# Proteins in serum-free conditioned medium of human HBEC3-KT bronchial epithelial cells expressing GFP (rows 1–227 of 455)

HBEC3-KT cells are normal human bronchial epithelial cells immortalized with hTERT and CDK4; they stay non-transformed in culture and in mice. Here they carry a GFP control construct with wild-type p53 and stand for the untransformed starting point of an EGFR-driven lung adenocarcinoma model. Cells were rinsed and kept for 24 hours in supplement-free keratinocyte serum-free medium, and the medium was filtered, concentrated and analysed.

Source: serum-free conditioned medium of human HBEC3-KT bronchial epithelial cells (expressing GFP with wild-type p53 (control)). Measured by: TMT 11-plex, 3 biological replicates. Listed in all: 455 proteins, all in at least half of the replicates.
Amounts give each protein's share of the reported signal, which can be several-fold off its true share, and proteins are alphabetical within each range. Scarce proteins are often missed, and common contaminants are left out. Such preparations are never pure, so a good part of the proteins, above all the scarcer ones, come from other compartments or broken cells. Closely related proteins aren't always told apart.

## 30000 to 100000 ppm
  FN1 [P02751]	known location: secreted and extracellular space

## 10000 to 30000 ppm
  ANXA2 [P07355]	known location: secreted and extracellular space
  SERPINE1 [P05121]	known location: secreted
  THBS1 [P07996]	known location: secreted and cell surface

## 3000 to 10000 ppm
  ACTN4 [O43707]	known location: nucleus and cytoplasm
  ALCAM [Q13740]	known location: cell membrane and cell projection
  ANXA5 [P08758]
  APP [P05067]	known location: cell membrane and membrane
  CD109 [Q6YHK3]	known location: cell membrane
  FLNA [P21333]	known location: cytoplasm and cell cortex
  FLNB [O75369]	known location: cytoplasm and cell cortex
  GGH [Q92820]	known location: secreted and extracellular space
  GSTP1 [P09211]	known location: cytoplasm and mitochondrion
  HSP90B1 [P14625]	known location: endoplasmic reticulum and sarcoplasmic reticulum lumen
  HSPA4 [P34932]	known location: cytoplasm
  HSPA5 [P11021]	known location: endoplasmic reticulum and melanosome
  HSPA8 [P11142]	known location: cytoplasm and melanosome
  LAMA3 [Q16787]	known location: secreted and extracellular space
  LAMA5 [O15230]	known location: secreted and extracellular space
  LAMB1 [P07942]	known location: secreted and extracellular space
  LAMC2 [Q13753]	known location: secreted and extracellular space
  LDHA [P00338]	known location: cytoplasm
  MSN [P26038]	known location: cell membrane and cytoplasm
  NUCB1 [Q02818]	known location: Golgi and cytoplasm
  P4HB [P07237]	known location: endoplasmic reticulum and melanosome
  PDIA3 [P30101]	known location: endoplasmic reticulum and melanosome
  PDIA4 [P13667]	known location: endoplasmic reticulum and melanosome
  PLEC [Q15149]	known location: cytoplasm and cytoskeleton
  PLOD3 [O60568]	known location: rough endoplasmic reticulum and endoplasmic reticulum
  SERPINB5 [P36952]	known location: secreted and extracellular space
  SERPINB7 [O75635]	known location: cytoplasm
  TGFBI [Q15582]	known location: secreted and extracellular space
  TPI1 [P60174]	known location: cytoplasm
  TPM4 [P67936]	known location: cytoplasm and cytoskeleton
  VCP [P55072]	known location: cytoplasm and cytosol
  YWHAZ [P63104]	known location: cytoplasm and melanosome

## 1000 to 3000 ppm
  ACLY [P53396]	known location: cytoplasm and cytosol
  ACTN1 [P12814]	known location: cytoplasm and cytoskeleton
  ADAM10 [O14672]	known location: cell membrane and Golgi
  AHCY [P23526]	known location: cytoplasm and melanosome
  ANGPTL4 [Q9BY76]	known location: secreted and extracellular space
  ANXA8 [P13928]
  ARHGAP1 [Q07960]	known location: cytoplasm
  BLVRA [P53004]	known location: cytoplasm and cytosol
  C3 [P01024]	known location: secreted and cell surface
  CALR [P27797]	known location: endoplasmic reticulum and cytoplasm
  CALU [O43852]	known location: endoplasmic reticulum and Golgi
  CAND1 [Q86VP6]	known location: cytoplasm and nucleus
  CAP1 [Q01518]	known location: cell membrane
  CDH13 [P55290]	known location: cell membrane and cytoplasm
  CDH3 [P22223]	known location: cell membrane
  CFI [P05156]	known location: secreted and extracellular space
  CLSTN3 [Q9BQT9]	known location: postsynaptic cell membrane and endoplasmic reticulum
  COPA [P53621]	known location: cytoplasm and Golgi
  CP [P00450]	known location: secreted
  CPA4 [Q9UI42]	known location: secreted
  DDB1 [Q16531]	known location: cytoplasm and nucleus
  EEF1G [P26641]
  EIF4A1 [P60842]	known location: cytoplasm and perinuclear region
  EIF5A [P63241]	known location: cytoplasm and nucleus
  EXT1 [Q16394]	known location: Golgi and endoplasmic reticulum
  EZR [P15311]	known location: apical cell membrane and cell projection
  FASN [P49327]	known location: cytoplasm and melanosome
  FBN1 [P35555]	known location: secreted and extracellular space
  FDPS [P14324]	known location: cytoplasm
  FSCN1 [Q16658]	known location: cytoplasm and cytosol
  GM2A [P17900]	known location: lysosome
  GPC1 [P35052]	known location: cell membrane and endosome
  GPX3 [P22352]	known location: secreted
  GSTO1 [P78417]	known location: cytoplasm and cytosol
  HINT1 [P49773]	known location: cytoplasm and nucleus
  HTRA1 [Q92743]	known location: cell membrane and secreted
  IDS [P22304]	known location: lysosome
  IGLL5 [B9A064]	known location: secreted
  ILF3 [Q12906]	known location: nucleus and nucleolus
  INHBA [P08476]	known location: secreted
  LAMC1 [P11047]	known location: secreted and extracellular space
  LDHB [P07195]	known location: cytoplasm and mitochondrion
  LDLR [P01130]	known location: cell membrane and membrane
  LGALS1 [P09382]	known location: secreted and extracellular space
  LMAN2 [Q12907]	known location: endoplasmic reticulum and Golgi
  LOXL2 [Q9Y4K0]	known location: secreted and extracellular space
  MAN2A1 [Q16706]	known location: Golgi
  MDH1 [P40925]	known location: cytoplasm and cytosol
  MYH9 [P35579]	known location: cytoplasm and cytoskeleton
  NME2 [P22392]	known location: cytoplasm and cell projection
  NPEPPS [P55786]	known location: cytoplasm and cytosol
  OLA1 [Q9NTK5]	known location: cytoplasm and nucleus
  OTUB1 [Q96FW1]	known location: cytoplasm
  PABPC1 [P11940]	known location: cytoplasm and stress granule
  PAM [P19021]	known location: cytoplasmic vesicle and secretory vesicle membrane
  PGM1 [P36871]	known location: cytoplasm
  PLS3 [P13797]	known location: cytoplasm
  PNP [P00491]	known location: cytoplasm
  PPIB [P23284]	known location: virion and endoplasmic reticulum
  PRDX1 [Q06830]	known location: cytoplasm and melanosome
  PRDX2 [P32119]	known location: cytoplasm
  PRDX6 [P30041]	known location: cytoplasm and lysosome
  PSMA6 [P60900]	known location: cytoplasm and nucleus
  PTPRF [P10586]	known location: membrane
  PTPRK [Q15262]	known location: cell junction and adherens junction
  RACK1 [P63244]	known location: cell membrane and cytoplasm
  RPS3 [P23396]	known location: cytoplasm and nucleus
  S100A2 [P29034]
  S100A6 [P06703]	known location: nucleus and cytoplasm
  SDF4 [Q9BRK5]	known location: Golgi and cytoplasm
  SEMA4B [Q9NPR2]	known location: membrane
  SEMA7A [O75326]	known location: cell membrane
  SERPINB1 [P30740]	known location: secreted and cytoplasm
  SERPINE2 [P07093]	known location: secreted and extracellular space
  SFN [P31947]	known location: cytoplasm and nucleus
  SPTAN1 [Q13813]	known location: cytoplasm and cytoskeleton
  SPTBN1 [Q01082]	known location: cytoplasm and cytoskeleton
  STIP1 [P31948]	known location: cytoplasm and nucleus
  TIMP1 [P01033]	known location: secreted
  TINAGL1 [Q9GZM7]	known location: secreted
  TUBA1B [P68363]	known location: cytoplasm and cytoskeleton
  TUBB4B [P68371]	known location: cytoplasm and cytoskeleton
  VCL [P18206]	known location: cell membrane and cell junction
  WDR1 [O75083]	known location: cytoplasm and cytoskeleton
  XRCC5 [P13010]	known location: nucleus and nucleolus
  YWHAG [P61981]	known location: cytoplasm and cytosol

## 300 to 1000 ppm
  ACTR3 [P61158]	known location: cytoplasm and cytoskeleton
  ADAM15 [Q13444]	known location: endomembrane system and cell junction
  ADGRG6 [Q86SQ4]	known location: cell membrane
  AHSA1 [O95433]	known location: cytoplasm and cytosol
  ALDH1A3 [P47895]	known location: cytoplasm
  ALDOC [P09972]
  APEH [P13798]	known location: cytoplasm
  ARCN1 [P48444]	known location: cytoplasm and Golgi
  AREG [P15514]	known location: membrane
  ARPC2 [O15144]	known location: cytoplasm and cytoskeleton
  ATIC [P31939]	known location: cytoplasm and cytosol
  BSG [P35613]	known location: melanosome and cell membrane
  C1R [P00736]	known location: secreted and cell surface
  CAB39 [Q9Y376]	known location: cytoplasm
  CCT5 [P48643]	known location: cytoplasm and cytoskeleton
  CLTB [P09497]	known location: cytoplasmic vesicle membrane and membrane
  CMBL [Q96DG6]	known location: cytoplasm and cytosol
  CNDP2 [Q96KP4]	known location: cytoplasm
  COL18A1 [P39060]	known location: secreted and extracellular space
  COTL1 [Q14019]	known location: cytoplasm and cytoskeleton
  CX3CL1 [P78423]	known location: cell membrane and secreted
  CYCS [P99999]	known location: mitochondrion
  EFNA5 [P52803]	known location: cell membrane and membrane
  EFNB1 [P98172]	known location: cell membrane and membrane raft
  EIF3B [P55884]	known location: cytoplasm and stress granule
  EIF4B [P23588]
  EML2 [O95834]	known location: cytoplasm and cytoskeleton
  ERAP1 [Q9NZ08]	known location: endoplasmic reticulum
  ETF1 [P62495]	known location: cytoplasm
  EXT2 [Q93063]	known location: Golgi and endoplasmic reticulum
  EXTL2 [Q9UBQ6]	known location: endoplasmic reticulum and secreted
  FKBP4 [Q02790]	known location: cytoplasm and cytosol
  FSTL3 [O95633]	known location: secreted and nucleus
  G3BP1 [Q13283]	known location: cytoplasm and cytosol
  GANAB [Q14697]	known location: endoplasmic reticulum and Golgi
  GLA [P06280]	known location: lysosome
  GRN [P28799]	known location: secreted and lysosome
  GSS [P48637]
  HARS1 [P12081]	known location: cytoplasm
  HDGF [P51858]	known location: nucleus and cytoplasm
  HLA-A [P04439]	known location: cell membrane and endoplasmic reticulum
  HNRNPA1 [P09651]	known location: nucleus and cytoplasm
  HNRNPR [O43390]	known location: nucleus and microsome
  HPRT1 [P00492]	known location: cytoplasm
  HSPH1 [Q92598]	known location: cytoplasm
  IGFBP6 [P24592]	known location: secreted
  ILF2 [Q12905]	known location: nucleus and nucleolus
  IPO5 [O00410]	known location: cytoplasm and nucleus
  ITM2B [Q9Y287]	known location: Golgi and cell membrane
  LAMB3 [Q13751]	known location: secreted and extracellular space
  LMNB1 [P20700]	known location: nucleus
  MAP4 [P27816]	known location: cytoplasm and cytoskeleton
  MAT2A [P31153]
  MGAT1 [P26572]	known location: Golgi and cytoplasm
  MIF [P14174]	known location: secreted and cytoplasm
  NAGLU [P54802]	known location: lysosome
  NIBAN2 [Q96TA1]	known location: cytoplasm and cytosol
  NT5E [P21589]	known location: cell membrane
  NUCB2 [P80303]	known location: Golgi and membrane
  NUDC [Q9Y266]	known location: cytoplasm and cytoskeleton
  PARK7 [Q99497]	known location: cell membrane and cytoplasm
  PCMT1 [P22061]	known location: cytoplasm and cytosol
  PDIA6 [Q15084]	known location: endoplasmic reticulum and cell membrane
  PEBP1 [P30086]	known location: cytoplasm
  PITPNB [P48739]	known location: Golgi and endoplasmic reticulum
  PPIC [P45877]	known location: cytoplasm
  PPP2R1A [P30153]	known location: cytoplasm and nucleus
  PRKCSH [P14314]	known location: endoplasmic reticulum
  PROCR [Q9UNN8]	known location: membrane
  PRSS22 [Q9GZN4]	known location: secreted
  PSAT1 [Q9Y617]
  PSMA3 [P25788]	known location: cytoplasm and nucleus
  PSMA5 [P28066]	known location: cytoplasm and nucleus
  PSMB2 [P49721]	known location: cytoplasm and nucleus
  PSMB4 [P28070]	known location: cytoplasm and nucleus
  PSMB5 [P28074]	known location: cytoplasm and nucleus
  PSME2 [Q9UL46]
  PTK7 [Q13308]	known location: membrane and cell junction
  QSOX2 [Q6ZRP7]	known location: membrane and secreted
  RARS1 [P54136]	known location: cytoplasm and cytosol
  RNH1 [P13489]	known location: cytoplasm and nucleus
  RNPEP [Q9H4A4]	known location: secreted
  RPL10A [P62906]	known location: cytoplasm
  RPLP0 [P05388]	known location: nucleus and cytoplasm
  RPLP2 [P05387]
  RPSA [P08865]	known location: cell membrane and cytoplasm
  SEPTIN2 [Q15019]	known location: cytoplasm and cytoskeleton
  SERPINA3 [P01011]	known location: secreted
  SERPINH1 [P50454]	known location: endoplasmic reticulum
  SLC3A2 [P08195]	known location: apical cell membrane and cell membrane
  SOD1 [P00441]	known location: cytoplasm and nucleus
  SRSF1 [Q07955]	known location: cytoplasm and nucleus
  STMN1 [P16949]	known location: cytoplasm and cytoskeleton
  SUMF2 [Q8NBJ7]	known location: endoplasmic reticulum
  SYNCRIP [O60506]	known location: cytoplasm and microsome
  TES [Q9UGI8]	known location: cytoplasm and cell junction
  TMSB10 [P63313]	known location: cytoplasm and cytoskeleton
  TPP1 [O14773]	known location: lysosome and melanosome
  UBE2L3 [P68036]	known location: nucleus and cytoplasm
  UBE2N [P61088]	known location: nucleus and cytoplasm
  UBE2V1 [Q13404]	known location: nucleus
  ULBP2 [Q9BZM5]	known location: cell membrane and endoplasmic reticulum
  VPS29 [Q9UBQ0]	known location: cytoplasm and membrane
  WFDC2 [Q14508]	known location: secreted
  YWHAB [P31946]	known location: cytoplasm and melanosome

Extracellular matrix and adhesion proteins lead the list: fibronectin, thrombospondin-1 and several laminin chains, including the laminin-332 subunits LAMA3 and LAMC2 typical of basal airway epithelium, along with PAI-1 (SERPINE1) and TGFBI. Cytoplasmic proteins such as HSPA8, 14-3-3 zeta, LDHA and filamins also appear. They probably come from some leakage or cell turnover during starvation, so not every protein listed is actively secreted.